## Beta-lactamase (ampC), Escherichia coli [P00811]

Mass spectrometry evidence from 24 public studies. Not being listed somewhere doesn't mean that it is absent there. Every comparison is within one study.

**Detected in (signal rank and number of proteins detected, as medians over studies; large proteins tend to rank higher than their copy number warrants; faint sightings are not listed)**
cultured cells (Escherichia coli with Escherichia virus T7)  no. 980 of 2700 (1 study)
cultured cells  no. 1200 of 2200 (20 studies, middle half 840 to 1300)
biofilm  no. 1700 of 2400 (1 study)

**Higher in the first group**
Escherichia coli K-12 MG1655 cells grown in MOPS glucose minimal medium | aerobic vs anaerobic growth, wild type | 2.8x (n=3)

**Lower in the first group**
Escherichia coli K12 cells recovered from titanium discs after 24 h | nanopillar surface NW-850-5 vs smooth titanium control surface | 1.5x (n=3)
soluble fraction of E. coli delta metC cells grown in minimal medium to stationary phase | Resc4 expression vs natural metC expression | 1.5x (n=3)